Complement component C8 beta chain (c8b) in Danio rerio [A8HAJ8]

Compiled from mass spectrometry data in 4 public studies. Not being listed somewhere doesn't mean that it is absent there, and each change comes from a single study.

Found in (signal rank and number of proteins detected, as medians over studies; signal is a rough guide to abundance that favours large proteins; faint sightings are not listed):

- atrium — #1300 of 5300 (1 study)
- sperm — #1300 of 4700 (1 study)
- ventricle — #1800 of 5000 (1 study)
- embryo — #2000 of 3800 (1 study)
- liver — #2400 of 5200 (1 study)